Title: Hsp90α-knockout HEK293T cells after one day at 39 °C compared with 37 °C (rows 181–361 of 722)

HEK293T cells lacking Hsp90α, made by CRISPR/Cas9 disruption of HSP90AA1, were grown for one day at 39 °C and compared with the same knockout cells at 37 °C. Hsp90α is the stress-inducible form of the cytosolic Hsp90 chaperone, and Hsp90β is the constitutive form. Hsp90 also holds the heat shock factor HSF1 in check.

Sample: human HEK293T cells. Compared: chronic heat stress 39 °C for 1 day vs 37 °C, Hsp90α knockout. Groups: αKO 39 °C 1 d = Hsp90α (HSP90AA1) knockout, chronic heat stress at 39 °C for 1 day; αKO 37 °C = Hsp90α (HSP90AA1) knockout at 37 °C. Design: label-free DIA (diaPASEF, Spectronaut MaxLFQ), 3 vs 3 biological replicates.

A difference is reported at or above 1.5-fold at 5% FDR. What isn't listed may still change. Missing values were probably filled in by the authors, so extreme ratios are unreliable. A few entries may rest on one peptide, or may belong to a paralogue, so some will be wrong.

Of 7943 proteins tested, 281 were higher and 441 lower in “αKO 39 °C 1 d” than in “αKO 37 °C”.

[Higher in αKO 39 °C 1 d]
Serpin H1 (SERPINH1)  1.9-fold, 3/3 agree
Flt3-interacting zinc finger protein 1 (FIZ1)  1.9-fold, 3/3 agree
G protein-regulated inducer of neurite outgrowth 3 (GPRIN3)  1.9-fold, 3/3 agree
Angiomotin-like protein 2 (AMOTL2)  1.9-fold, 3/3 agree
Nucleoside diphosphate kinase A (NME1)  1.9-fold, 3/3 agree
High mobility group nucleosome-binding domain-containing protein 3 (HMGN3)  1.9-fold, 3/3 agree
Ubiquinol-cytochrome c reductase complex assembly factor 2 (UQCC2)  1.9-fold, 3/3 agree
Synemin (SYNM)  1.9-fold, 3/3 agree
Disintegrin and metalloproteinase domain-containing protein 22 (ADAM22)  1.9-fold, 3/3 agree
Bifunctional peptidase and arginyl-hydroxylase JMJD5 (KDM8)  1.9-fold, 3/3 agree
Forkhead box protein P2 (FOXP2)  1.9-fold, 3/3 agree
Centromere protein F (CENPF)  1.9-fold, 3/3 agree
SUN domain-containing protein 2 (SUN2)  1.9-fold, 3/3 agree
GDP-fucose protein O-fucosyltransferase 2 (POFUT2)  1.9-fold, 3/3 agree
Transcription factor 12 (TCF12)  1.9-fold, 3/3 agree
Kinesin-like protein KIF18B (KIF18B)  1.9-fold, 3/3 agree
Tubulin alpha-4A chain (TUBA4A)  1.9-fold, 3/3 agree
Rac GTPase-activating protein 1 (RACGAP1)  1.9-fold, 3/3 agree
Starch-binding domain-containing protein 1 (STBD1)  1.9-fold, 3/3 agree
Splicing regulatory glutamine/lysine-rich protein 1 (SREK1)  1.9-fold, 3/3 agree
Beta-mannosidase (MANBA)  1.9-fold, 3/3 agree
Thiol S-methyltransferase TMT1A (TMT1A)  1.8-fold, 3/3 agree
Kinesin-like protein KIFC1 (KIFC1)  1.8-fold, 3/3 agree
High mobility group protein HMGI-C (HMGA2)  1.8-fold, 3/3 agree
LIM and calponin homology domains-containing protein 1 (LIMCH1)  1.8-fold, 3/3 agree
Butyrophilin subfamily 2 member A1 (BTN2A1)  1.8-fold, 3/3 agree
Procollagen-lysine,2-oxoglutarate 5-dioxygenase 1 (PLOD1)  1.8-fold, 3/3 agree
Bis(5'-adenosyl)-triphosphatase (FHIT)  1.8-fold, 3/3 agree
Protein regulator of cytokinesis 1 (PRC1)  1.8-fold, 3/3 agree
Dual specificity protein kinase CLK4 (CLK4)  1.8-fold, 3/3 agree
Protein lin-9 homolog (LIN9)  1.8-fold, 3/3 agree
Peptidyl-glycine alpha-amidating monooxygenase (PAM)  1.8-fold, 3/3 agree
SMC5-SMC6 complex localization factor protein 1 (SLF1)  1.8-fold, 3/3 agree
Kinesin-like protein KIF23 (KIF23)  1.8-fold, 3/3 agree
Tumor necrosis factor receptor superfamily member 10B (TNFRSF10B)  1.8-fold, 3/3 agree
Interleukin-1 receptor-associated kinase 4 (IRAK4)  1.8-fold, 3/3 agree
Forkhead box protein C1 (FOXC1)  1.8-fold, 3/3 agree
Arginine/serine-rich coiled-coil protein 2 (RSRC2)  1.8-fold, 3/3 agree
Membrane cofactor protein (CD46)  1.8-fold, 3/3 agree
Cyclic AMP-responsive element-binding protein 5 (CREB5)  1.8-fold, 3/3 agree
Solute carrier family 12 member 4 (SLC12A4)  1.8-fold, 3/3 agree
Mitotic checkpoint serine/threonine-protein kinase BUB1 (BUB1)  1.8-fold, 3/3 agree
T-box transcription factor TBX3 (TBX3)  1.8-fold, 3/3 agree
Zinc finger protein 74 (ZNF74)  1.8-fold, 3/3 agree
Zinc finger protein PLAGL1 (PLAGL1)  1.8-fold, 3/3 agree
CDGSH iron-sulfur domain-containing protein 1 (CISD1)  1.8-fold, 3/3 agree
Tripeptidyl-peptidase 1 (TPP1)  1.8-fold, 3/3 agree
Proline/serine-rich coiled-coil protein 1 (PSRC1)  1.8-fold, 3/3 agree
Protein FAM234B (FAM234B)  1.8-fold, 3/3 agree
Follistatin-related protein 1 (FSTL1)  1.8-fold, 3/3 agree
VIP36-like protein (LMAN2L)  1.8-fold, 3/3 agree
SWI/SNF-related matrix-associated actin-dependent regulator of chromatin subfamily A member 2 (SMARCA2)  1.8-fold, 3/3 agree
Large ribosomal subunit protein mL42 (MRPL42)  1.8-fold, 3/3 agree
Cell division cycle protein 20 homolog (CDC20)  1.8-fold, 3/3 agree
Pleckstrin homology domain-containing family A member 2 (PLEKHA2)  1.7-fold, 3/3 agree
Myelin expression factor 2 (MYEF2)  1.7-fold, 3/3 agree
Heat shock factor-binding protein 1 (HSBP1)  1.7-fold, 3/3 agree
Selenoprotein F (SELENOF)  1.7-fold, 3/3 agree
DNA dC->dU-editing enzyme APOBEC-3B (APOBEC3B)  1.7-fold, 3/3 agree
Cyclic AMP-dependent transcription factor ATF-6 alpha (ATF6)  1.7-fold, 3/3 agree
Solute carrier family 25 member 36 (SLC25A36)  1.7-fold, 3/3 agree
Cyclin-L1 (CCNL1)  1.7-fold, 3/3 agree
Aurora kinase B (AURKB)  1.7-fold, 3/3 agree
Ferritin light chain (FTL)  1.7-fold, 3/3 agree
Disheveled-associated activator of morphogenesis 1 (DAAM1)  1.7-fold, 3/3 agree
Methyl-CpG-binding protein 2 (MECP2)  1.7-fold, 3/3 agree
Heat shock protein beta-1 (HSPB1)  1.7-fold, 3/3 agree
Lysine-specific demethylase 5B (KDM5B)  1.7-fold, 3/3 agree
Hyaluronan mediated motility receptor (HMMR)  1.7-fold, 3/3 agree
Mediator of DNA damage checkpoint protein 1 (MDC1)  1.7-fold, 3/3 agree
Protein FAM200C (FAM200C)  1.7-fold, 3/3 agree
Hydroxymethylglutaryl-CoA lyase, mitochondrial (HMGCL)  1.7-fold, 3/3 agree
Armadillo repeat-containing X-linked protein 3 (ARMCX3)  1.7-fold, 3/3 agree
Protein PET117 homolog, mitochondrial (PET117)  1.7-fold, 3/3 agree
E3 ubiquitin-protein ligase RNF146 (RNF146)  1.7-fold, 3/3 agree
Carboxypeptidase E (CPE)  1.7-fold, 3/3 agree
Triple QxxK/R motif-containing protein (TRIQK)  1.7-fold, 3/3 agree
Probable RNA-binding protein 18 (RBM18)  1.7-fold, 3/3 agree
A disintegrin and metalloproteinase with thrombospondin motifs 1 (ADAMTS1)  1.7-fold, 3/3 agree
Induced myeloid leukemia cell differentiation protein Mcl-1 (MCL1)  1.7-fold, 3/3 agree
Aconitate hydratase, mitochondrial (ACO2)  1.7-fold, 3/3 agree
High mobility group protein B2 (HMGB2)  1.7-fold, 3/3 agree
Ferric-chelate reductase 1 (FRRS1)  1.7-fold, 3/3 agree
Nuclear transcription factor Y subunit gamma (NFYC)  1.7-fold, 3/3 agree
Transforming acidic coiled-coil-containing protein 3 (TACC3)  1.7-fold, 3/3 agree
Annexin A1 (ANXA1)  1.7-fold, 3/3 agree
Mitogen-activated protein kinase 7 (MAPK7)  1.7-fold, 3/3 agree
Sideroflexin-3 (SFXN3)  1.7-fold, 3/3 agree
LIM and cysteine-rich domains protein 1 (LMCD1)  1.7-fold, 3/3 agree
Thioredoxin-interacting protein (TXNIP)  1.6-fold, 3/3 agree

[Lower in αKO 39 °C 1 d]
Agrin (AGRN)  2.3-fold, 3/3 agree
Zinc finger HIT domain-containing protein 2 (ZNHIT2)  2.3-fold, 3/3 agree
RANBP2-like and GRIP domain-containing protein 8 (RGPD8)  2.3-fold, 3/3 agree
S-phase kinase-associated protein 2 (SKP2)  2.3-fold, 3/3 agree
Legumain (LGMN)  2.3-fold, 3/3 agree
Cdc42 effector protein 2 (CDC42EP2)  2.2-fold, 3/3 agree
AP-1 complex subunit gamma-like 2 (AP1G2)  2.2-fold, 3/3 agree
NF-kappa-B inhibitor-like protein 1 (NFKBIL1)  2.2-fold, 3/3 agree
E3 ubiquitin-protein ligase TRAF7 (TRAF7)  2.2-fold, 3/3 agree
Dehydrogenase/reductase SDR family member 1 (DHRS1)  2.2-fold, 3/3 agree
Probable helicase senataxin (SETX)  2.2-fold, 3/3 agree
NF-X1-type zinc finger protein NFXL1 (NFXL1)  2.2-fold, 3/3 agree
Hydroxymethylglutaryl-CoA synthase, cytoplasmic (HMGCS1)  2.2-fold, 3/3 agree
Peroxisomal leader peptide-processing protease (TYSND1)  2.2-fold, 3/3 agree
Alpha-galactosidase A (GLA)  2.2-fold, 3/3 agree
Ribosomal protein S6 kinase alpha-4 (RPS6KA4)  2.2-fold, 3/3 agree
Vascular endothelial growth factor receptor 3 (FLT4)  2.2-fold, 3/3 agree
Cell cycle regulator of non-homologous end joining (CYREN)  2.2-fold, 3/3 agree
Pigment epithelium-derived factor (SERPINF1)  2.2-fold, 3/3 agree
Dihydropyrimidinase (DPYS)  2.2-fold, 3/3 agree
Cell division control protein 45 homolog (CDC45)  2.2-fold, 3/3 agree
Glutaredoxin-2, mitochondrial (GLRX2)  2.2-fold, 3/3 agree
Transmembrane protein 161A (TMEM161A)  2.2-fold, 3/3 agree
Chromobox protein homolog 6 (CBX6)  2.2-fold, 3/3 agree
Leukocyte receptor cluster member 9 (LENG9)  2.1-fold, 3/3 agree
AP-5 complex subunit beta-1 (AP5B1)  2.1-fold, 3/3 agree
DNA polymerase epsilon subunit 2 (POLE2)  2.1-fold, 3/3 agree
Nidogen-2 (NID2)  2.1-fold, 3/3 agree
Sestrin-2 (SESN2)  2.1-fold, 3/3 agree
DNA-directed RNA polymerase, mitochondrial (POLRMT)  2.1-fold, 3/3 agree
E3 ubiquitin-protein ligase TM129 (TMEM129)  2.1-fold, 3/3 agree
Protein-lysine N-methyltransferase EEF2KMT (EEF2KMT)  2.1-fold, 3/3 agree
Cytoplasmic dynein 2 intermediate chain 2 (DYNC2I2)  2.1-fold, 3/3 agree
Desumoylating isopeptidase 1 (DESI1)  2.1-fold, 3/3 agree
Mevalonate kinase (MVK)  2.1-fold, 3/3 agree
G protein-coupled receptor kinase 6 (GRK6)  2.1-fold, 3/3 agree
Mitochondrial mRNA pseudouridine synthase RPUSD3 (RPUSD3)  2.1-fold, 3/3 agree
Protein unc-93 homolog B1 (UNC93B1)  2.1-fold, 3/3 agree
Natural cytotoxicity triggering receptor 3 ligand 1 (NCR3LG1)  2.1-fold, 3/3 agree
Zinc finger MYM-type protein 3 (ZMYM3)  2-fold, 3/3 agree
Stanniocalcin-2 (STC2)  2-fold, 3/3 agree
Ketimine reductase mu-crystallin (CRYM)  2-fold, 3/3 agree
tRNA (cytosine(72)-C(5))-methyltransferase NSUN6 (NSUN6)  2-fold, 3/3 agree
FAST kinase domain-containing protein 3, mitochondrial (FASTKD3)  2-fold, 3/3 agree
Lanosterol 14-alpha demethylase (CYP51A1)  2-fold, 3/3 agree
Transcriptional enhancer factor TEF-3 (TEAD4)  2-fold, 3/3 agree
Membrane-associated tyrosine- and threonine-specific cdc2-inhibitory kinase (PKMYT1)  2-fold, 3/3 agree
ATP-dependent RNA helicase DHX30 (DHX30)  2-fold, 3/3 agree
Endonuclease G, mitochondrial (ENDOG)  2-fold, 3/3 agree
Pseudouridylate synthase PUS7L (PUS7L)  2-fold, 3/3 agree
Long-chain specific acyl-CoA dehydrogenase, mitochondrial (ACADL)  2-fold, 3/3 agree
taurus) similar to alpha-2-macroglobulin isoform 1 (ENSEMBL:ENSBTAP00000024146)  2-fold, 3/3 agree
Reticulon-4 receptor (RTN4R)  2-fold, 3/3 agree
Rho GTPase-activating protein 8 (ARHGAP8)  2-fold, 3/3 agree
Acyl-CoA-binding domain-containing protein 6 (ACBD6)  2-fold, 3/3 agree
11-beta-hydroxysteroid dehydrogenase type 2 (HSD11B2)  2-fold, 3/3 agree
Alanine aminotransferase 2 (GPT2)  2-fold, 3/3 agree
Squalene synthase (FDFT1)  2-fold, 3/3 agree
Ribosome biogenesis protein SLX9 homolog (SLX9)  2-fold, 3/3 agree
FERM, ARHGEF and pleckstrin domain-containing protein 2 (FARP2)  2-fold, 3/3 agree
Polyadenylate-binding protein-interacting protein 2B (PAIP2B)  1.9-fold, 3/3 agree
Protein FAM3A (FAM3A)  1.9-fold, 3/3 agree
SOSS complex subunit C (INIP)  1.9-fold, 3/3 agree
Ubiquitin/ISG15-conjugating enzyme E2 L6 (UBE2L6)  1.9-fold, 3/3 agree
UPF0711 protein C18orf21 (C18orf21)  1.9-fold, 3/3 agree
Bifunctional heparan sulfate N-deacetylase/N-sulfotransferase 1 (NDST1)  1.9-fold, 3/3 agree
Eukaryotic elongation factor 2 kinase (EEF2K)  1.9-fold, 3/3 agree
Protein adenylyltransferase SelO, mitochondrial (SELENOO)  1.9-fold, 3/3 agree
Lymphoid-specific helicase (HELLS)  1.9-fold, 3/3 agree
BLOC-2 complex member HPS3 (HPS3)  1.9-fold, 3/3 agree
Estrogen-related receptor gamma (ESRRG)  1.9-fold, 3/3 agree
ATP-binding cassette sub-family F member 3 (ABCF3)  1.9-fold, 3/3 agree
H/ACA ribonucleoprotein complex non-core subunit NAF1 (NAF1)  1.9-fold, 3/3 agree
FAST kinase domain-containing protein 2, mitochondrial (FASTKD2)  1.9-fold, 3/3 agree
Uncharacterized protein C15orf39 (C15orf39)  1.9-fold, 3/3 agree
tRNA-dihydrouridine(20) synthase [NAD(P)+]-like (DUS2)  1.9-fold, 3/3 agree
Mitochondrial ribosome-associated GTPase 1 (MTG1)  1.9-fold, 3/3 agree
2-oxoglutarate dehydrogenase-like, mitochondrial (OGDHL)  1.9-fold, 3/3 agree
Cyclin-dependent kinase 8 (CDK8)  1.9-fold, 3/3 agree
Mitochondrial Rho GTPase 2 (RHOT2)  1.9-fold, 3/3 agree
Scinderin (SCIN)  1.9-fold, 3/3 agree
Kinetochore protein Spc24 (SPC24)  1.9-fold, 3/3 agree
Protein N-terminal glutamine amidohydrolase (NTAQ1)  1.9-fold, 3/3 agree
Serine/threonine-protein kinase VRK1 (VRK1)  1.9-fold, 3/3 agree
Phosphatidylinositol 3-kinase regulatory subunit beta (PIK3R2)  1.9-fold, 3/3 agree
Nondiscriminating glutamyl-tRNA synthetase EARS2, mitochondrial (EARS2)  1.9-fold, 3/3 agree
Guanine nucleotide-binding protein subunit gamma (DNAJC25-GNG10)  1.9-fold, 3/3 agree
Stonin-2 (STON2)  1.9-fold, 3/3 agree
DNA helicase MCM8 (MCM8)  1.9-fold, 3/3 agree
Glutamine--fructose-6-phosphate aminotransferase [isomerizing] 2 (GFPT2)  1.9-fold, 3/3 agree
1-phosphatidylinositol 4,5-bisphosphate phosphodiesterase delta-3 (PLCD3)  1.9-fold, 3/3 agree